**Ube2l3 – Ubiquitin-conjugating enzyme E2 L3, Mus musculus (entries 1 to 228 of 457)**

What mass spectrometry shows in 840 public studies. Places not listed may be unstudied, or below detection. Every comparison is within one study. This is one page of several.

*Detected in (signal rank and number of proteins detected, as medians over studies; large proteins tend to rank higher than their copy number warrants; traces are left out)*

* pancreatic cancer organoids [rank 120 of 5100 (1 study)]
* bone marrow inflammatory monocytes [rank 160 of 6700 (1 study)]
* GT1-7 cells [rank 150 of 3700 (1 study)]
* BV-2 cells [rank 200 of 6000 (5 studies, 180 to 520)]
* forearm bone [rank 220 of 6400 (1 study)]
* small cell lung cancer cells [rank 220 of 5700 (1 study)]
* cultured microglia [rank 240 of 7000 (1 study)]
* pancreatic cancer cells [rank 250 of 7100 (1 study)]
* pelvis [rank 240 of 6100 (1 study)]
* round spermatids [rank 250 of 6100 (2 studies, 120 to 380)]
* CGR8 cells [rank 250 of 6000 (1 study)]
* Hoxb8 progenitor cells [rank 230 of 4800 (1 study)]
* Hoxb8-derived macrophages [rank 240 of 5100 (2 studies, 95 to 380)]
* bEnd.3 cells [rank 260 of 5300 (2 studies, 250 to 260)]
* Pfa1 embryonic fibroblasts [rank 150 of 1900 (1 study)]
* mast cells [rank 290 of 6600 (1 study)]
* spinal cord stem cell cultures [rank 260 of 4900 (1 study)]
* Hoxb8-derived neutrophils [rank 240 of 3900 (1 study)]
* renal proximal tubule cells [rank 170 of 2000 (1 study)]
* testis [rank 290 of 5500 (8 studies, middle half 260 to 440)]
* spleen [rank 330 of 6300 (12 studies, middle half 250 to 540)]
* AML cells [rank 310 of 5600 (1 study)]
* blood basophils [rank 250 of 3700 (1 study)]
* embryonic cerebral cortex [rank 330 of 6200 (2 studies, 180 to 470)]
* peritoneal macrophages [rank 350 of 6800 (1 study)]
* macrophages [rank 330 of 5500 (2 studies, 260 to 400)]
* pericytes [rank 320 of 5000 (1 study)]
* C2C12 cells [rank 400 of 7200 (1 study)]
* hematopoietic progenitor cells [rank 380 of 6600 (1 study)]
* rectus femoris muscle [rank 240 of 2700 (1 study)]
* 3T3-L1 adipocytes [rank 260 of 3000 (1 study)]
* neuroblastoma tumor [rank 430 of 8200 (2 studies, 400 to 460)]
* spermatocytes [rank 420 of 7000 (1 study)]
* visceral adipose tissue [rank 400 of 6300 (2 studies, 380 to 420)]
* large intestine [rank 440 of 7300 (1 study)]
* pancreas [rank 440 of 7400 (2 studies, 350 to 530)]
* calvaria [rank 350 of 4600 (1 study)]
* LSK hematopoietic stem and progenitor cells [rank 200 of 1500 (1 study)]
* bone marrow [rank 350 of 4400 (4 studies, 240 to 460)]
* marginal zone B cells [rank 370 of 4900 (1 study)]
* splenic marginal zone B cells [rank 370 of 4900 (1 study)]
* splenic red pulp macrophages [rank 430 of 6400 (1 study)]
* granulosa cells [rank 300 of 3200 (1 study)]
* Hepa 1-6 cells [rank 420 of 6100 (2 studies, 390 to 460)]
* pluripotent stem cells [rank 450 of 7000 (1 study)]
* blood myeloid cells [rank 420 of 6000 (1 study)]
* cytotoxic T cells [rank 440 of 6600 (5 studies, 380 to 480)]
* IMG microglial cells [rank 480 of 7700 (2 studies, 420 to 540)]
* CD4+ T cells [rank 430 of 6100 (9 studies, middle half 240 to 650)]
* thymus [rank 490 of 7800 (3 studies, 230 to 620)]
* CD8+ T cells [rank 450 of 6500 (15 studies, middle half 290 to 710)]
* lineage-negative bone marrow cells [rank 350 of 4000 (1 study)]
* alveolar macrophages [rank 360 of 4000 (1 study)]
* RAW264.7 cells (Mus musculus with Streptococcus suis) [rank 300 of 2800 (1 study)]
* immortalized bone marrow-derived macrophages [rank 380 of 4400 (5 studies, 270 to 570)]
* activated T cells [rank 270 of 2300 (1 study)]
* calvarial osteoblasts [rank 420 of 4800 (1 study)]
* BMA3.1A7 cells [rank 440 of 5500 (1 study)]
* NCU10K cells [rank 360 of 3600 (1 study)]
* microglia [rank 470 of 5600 (10 studies, middle half 360 to 630)]
* gonadal adipose tissue [rank 500 of 6400 (1 study)]
* quadriceps muscle [rank 350 of 3100 (3 studies, 150 to 390)]
* peripheral nerve [rank 340 of 2900 (1 study)]
* iKras PDAC cells [rank 460 of 5100 (1 study)]
* gastrocnemius muscle [rank 350 of 3100 (6 studies, 270 to 560)]
* preosteoclasts [rank 480 of 5600 (1 study)]
* brainstem [rank 460 of 5000 (2 studies, 390 to 520)]
* subcutaneous white adipose tissue [rank 510 of 6100 (3 studies, 400 to 690)]
* skeletal muscle [rank 360 of 3000 (18 studies, middle half 280 to 460)]
* subcutaneous adipose tissue [rank 520 of 6200 (2 studies)]
* RAW264.7 cells [rank 470 of 4900 (5 studies, 310 to 810)]
* Ba/F3 cells [rank 470 of 4900 (3 studies, 460 to 670)]
* Paneth cells [rank 460 of 4600 (1 study)]
* cardiac outflow tract [rank 540 of 6200 (1 study)]
* Neuro-2a cells [rank 500 of 5200 (4 studies, 360 to 870)]
* bone marrow-derived macrophages (Mus musculus with Mycobacterium avium) [rank 320 of 2100 (1 study)]
* soleus muscle [rank 410 of 3500 (8 studies, middle half 370 to 450)]
* back skin [rank 410 of 3600 (1 study)]
* mammary tumor cells [rank 370 of 2800 (2 studies, 280 to 450)]
* femur [rank 430 of 3700 (2 studies, 240 to 620)]
* activated B cells [rank 630 of 7800 (2 studies, 400 to 850)]
* cancer-associated fibroblasts [rank 530 of 5500 (1 study)]
* primary hepatocytes [rank 500 of 4900 (2 studies, 280 to 720)]
* Paneth cells (Mus musculus with Salmonella enterica) [rank 480 of 4600 (1 study)]
* glomeruli [rank 710 of 9700 (1 study)]
* gonadal white adipocytes [rank 630 of 7600 (1 study)]
* bone marrow pro/pre-B cells [rank 470 of 4200 (1 study)]
* LM3 cells [rank 550 of 5800 (1 study)]
* Pfa1 cells [rank 470 of 4100 (1 study)]
* C2C12 myoblasts [rank 300 of 1700 (1 study)]
* spleen T cells [rank 430 of 3300 (1 study)]
* C2C12 myotubes [rank 450 of 3800 (3 studies, 150 to 1300)]
* activated splenocytes [rank 540 of 5000 (1 study)]
* γδT17 cells [rank 590 of 6100 (1 study)]
* MIN6 cells [rank 700 of 8300 (1 study)]
* extensor digitorum longus muscle [rank 460 of 3400 (2 studies, 360 to 550)]
* cortical cultures [rank 400 of 2700 (2 studies, 290 to 520)]
* NIH-3T3 cells [rank 530 of 4600 (8 studies, middle half 280 to 710)]
* blood progenitor cells [rank 720 of 8300 (1 study)]
* triceps brachii muscle [rank 360 of 2000 (1 study)]
* pancreatic islets [rank 600 of 5700 (6 studies, 530 to 800)]
* monocytic MDSCs [rank 340 of 1900 (1 study)]
* retinal progenitor cells [rank 550 of 4700 (1 study)]
* naive CD4+ T cells [rank 400 of 2300 (2 studies, 360 to 430)]
* spleen B cells [rank 640 of 5900 (2 studies, 580 to 700)]
* ovary [rank 700 of 6900 (2 studies, 440 to 950)]
* muscle [rank 500 of 3500 (2 studies, 420 to 580)]
* cecum [rank 550 of 4200 (1 study)]
* muscle-tendon junction [rank 490 of 3400 (1 study)]
* hypothalamus [rank 530 of 3900 (9 studies, middle half 440 to 680)]
* neural stem cells [rank 510 of 3600 (4 studies, 160 to 700)]
* cortical cultures (Mus musculus with Human alphaherpesvirus 1) [rank 550 of 4100 (1 study)]
* hippocampal CA pyramidal cell layer [rank 520 of 3800 (1 study)]
* thoracic aorta [rank 760 of 7900 (1 study)]
* CLU177 cells [rank 550 of 4100 (1 study)]
* embryonic stem cells [rank 610 of 4900 (26 studies, middle half 510 to 780)]
* colon (Mus musculus with Citrobacter rodentium) [rank 590 of 4700 (1 study)]
* skin fibroblasts [rank 630 of 5400 (1 study)]
* cortical projection neurons [rank 330 of 1400 (1 study)]
* hematopoietic stem cells [rank 340 of 1500 (3 studies, 300 to 500)]
* head [rank 670 of 5800 (1 study)]
* MutuDC cells [rank 710 of 6400 (1 study)]
* cortical neurons (Mus musculus with West Nile virus) [rank 620 of 4800 (1 study)]
* left atrium [rank 650 of 5300 (2 studies, 590 to 700)]
* bone marrow monocytes [rank 570 of 4100 (1 study)]
* pre-B cells [rank 490 of 3000 (2 studies, 380 to 590)]
* bone marrow-derived macrophages [rank 530 of 3600 (13 studies, middle half 350 to 880)]
* sciatic nerve [rank 660 of 5500 (6 studies, 430 to 1900)]
* prostate [rank 500 of 3100 (2 studies, 380 to 610)]
* stomach [rank 790 of 7700 (3 studies, 560 to 1300)]
* jejunum [rank 610 of 4500 (4 studies, 450 to 1300)]
* hippocampal graft (Homo sapiens with Mus musculus) [rank 790 of 7600 (1 study)]
* right ventricle [rank 620 of 4800 (4 studies, 620 to 750)]
* left ventricle [rank 630 of 4800 (5 studies, 530 to 760)]
* right atrium [rank 670 of 5500 (2 studies, 660 to 690)]
* neural retina [rank 720 of 6200 (2 studies, 480 to 960)]
* splenic CD4+ T cells [rank 380 of 1700 (1 study)]
* fetal liver HSPCs [rank 560 of 3800 (1 study)]
* forepaw [rank 540 of 3500 (1 study)]
* cortico-hippocampal neurons [rank 560 of 3800 (1 study)]
* prefrontal cortex [rank 650 of 5100 (3 studies, 640 to 2000)]
* Renca cells [rank 280 of 920 (1 study)]
* gastruloids [rank 660 of 5000 (1 study)]
* AML12 cells [rank 600 of 4100 (3 studies, 370 to 670)]
* epididymal white adipose tissue [rank 650 of 4800 (5 studies, 340 to 860)]
* embryonic fibroblasts [rank 650 of 4800 (26 studies, middle half 520 to 1000)]
* pancreatic epithelial cells [rank 700 of 5400 (1 study)]
* sublingual gland [rank 600 of 3900 (1 study)]
* heart left ventricle [rank 510 of 2900 (7 studies, 210 to 3300)]
* peritoneal exudate cells [rank 670 of 4700 (1 study)]
* MPC3 cells [rank 490 of 2500 (1 study)]
* cortical GFP-negative cells [rank 620 of 3900 (2 studies, 420 to 810)]
* heart infarct border zone [rank 530 of 2900 (1 study)]
* MEF cells [rank 710 of 5100 (1 study)]
* astrocytes [rank 820 of 6800 (2 studies, 540 to 1100)]
* colon [rank 580 of 3300 (12 studies, middle half 490 to 630)]
* cultured hippocampal neurons [rank 660 of 4400 (1 study)]
* podocytes [rank 740 of 5500 (2 studies, 350 to 1100)]
* primary myoblasts [rank 720 of 5000 (2 studies, 500 to 940)]
* dentate gyrus granule cell layer [rank 620 of 3700 (1 study)]
* peritoneal mast cells [rank 700 of 4700 (1 study)]
* heart [rank 600 of 3400 (36 studies, middle half 440 to 710)]
* hippocampal neurons [rank 880 of 7300 (2 studies, 580 to 1200)]
* intestine [rank 800 of 6000 (4 studies, 310 to 1700)]
* lung fibroblasts [rank 870 of 7100 (1 study)]
* intestinal dendritic cells [rank 250 of 580 (1 study)]
* E0771 cells [rank 800 of 6000 (1 study)]
* osteoclasts [rank 610 of 3400 (1 study)]
* bone marrow neutrophils [rank 660 of 4000 (3 studies, 440 to 740)]
* liver sinusoidal endothelial cells [rank 840 of 6500 (1 study)]
* lens [rank 580 of 3100 (2 studies, 460 to 700)]
* naive CD8+ T cells [rank 720 of 4700 (2 studies, 560 to 890)]
* midbrain [rank 750 of 5100 (1 study)]
* tibialis anterior muscle [rank 460 of 1900 (4 studies, 210 to 580)]
* neural progenitor cells [rank 510 of 2400 (3 studies, 320 to 520)]
* B16-F10 cells [rank 910 of 7400 (1 study)]
* lung [rank 780 of 5400 (20 studies, middle half 470 to 1000)]
* cerebellum [rank 640 of 3600 (11 studies, middle half 540 to 850)]
* kidney tubules [rank 830 of 6100 (2 studies, 740 to 920)]
* T-cell blasts [rank 690 of 4100 (1 study)]
* ileum (Mus musculus with Schistosoma mansoni) [rank 360 of 1100 (1 study)]
* flexor digitorum brevis muscle [rank 450 of 1700 (1 study)]
* liver-recruited macrophages [rank 750 of 4600 (1 study)]
* intestinal organoids [rank 750 of 4600 (3 studies, 670 to 1400)]
* cerebral cortex [rank 760 of 4800 (14 studies, middle half 550 to 1100)]
* bone marrow stromal cells [rank 320 of 800 (1 study)]
* J774A.1 cells [rank 870 of 5900 (1 study)]
* spinal cord [rank 640 of 3300 (5 studies, 410 to 1500)]
* leukemia stem cells [rank 880 of 6100 (2 studies, 400 to 1400)]
* aortic root [rank 560 of 2400 (1 study)]
* spinal cord neural stem cells [rank 840 of 5400 (1 study)]
* corpus callosum [rank 820 of 5100 (2 studies, 520 to 1100)]
* striatum [rank 800 of 4900 (10 studies, middle half 740 to 1500)]
* superior mesenteric artery [rank 570 of 2400 (1 study)]
* cortical neurons [rank 840 of 5200 (8 studies, middle half 540 to 1200)]
* proximal colon [rank 900 of 5900 (1 study)]
* distal colon [rank 900 of 6000 (1 study)]
* ileum [rank 470 of 1600 (3 studies, 330 to 1100)]
* paw skin [rank 990 of 6900 (2 studies, 710 to 1300)]
* lacrimal gland [rank 460 of 1500 (1 study)]
* lung neutrophils [rank 770 of 4000 (2 studies, 460 to 1100)]
* lens fiber cells [rank 590 of 2300 (1 study)]
* immortalized macrophages [rank 860 of 4900 (1 study)]
* brown adipose tissue [rank 840 of 4600 (9 studies, middle half 750 to 1000)]
* oocytes [rank 750 of 3600 (4 studies, 470 to 870)]
* hippocampus [rank 810 of 4200 (44 studies, middle half 600 to 1000)]
* skin [rank 640 of 2600 (4 studies, 520 to 1200)]
* frontal cortex [rank 820 of 4200 (3 studies, 410 to 3000)]
* Th2 cells [rank 1100 of 7200 (2 studies, 280 to 1900)]
* liver [rank 870 of 4800 (90 studies, middle half 630 to 1200)]
* retina [rank 860 of 4500 (11 studies, middle half 630 to 1100)]
* reprogrammed hepatocytes [rank 790 of 3800 (1 study)]
* brain endothelial cells [rank 780 of 3700 (6 studies, 370 to 1600)]
* somites [rank 1100 of 7500 (1 study)]
* lung adenocarcinoma cells [rank 960 of 5500 (1 study)]
* kidney glomerulus [rank 1200 of 8800 (1 study)]
* nucleus accumbens [rank 780 of 3600 (2 studies, 510 to 1000)]
* dorsal root ganglion [rank 1100 of 7900 (3 studies, 780 to 1200)]
* inhibitory forebrain neurons [rank 800 of 3800 (1 study)]
* synovial fluid [rank 580 of 2000 (1 study)]
* aorta [rank 690 of 2800 (6 studies, 570 to 1100)]
* fibroblasts [rank 1100 of 6400 (2 studies, 700 to 1400)]
* embryo head [rank 1200 of 7400 (1 study)]
* submandibular gland [rank 840 of 3900 (1 study)]
* oocytes and preimplantation embryos [rank 700 of 2600 (1 study)]
* TtT/GF cells [rank 610 of 2000 (1 study)]
* posterior presomitic mesoderm [rank 1200 of 7400 (1 study)]
* small intestine [rank 1100 of 6000 (2 studies, 490 to 1700)]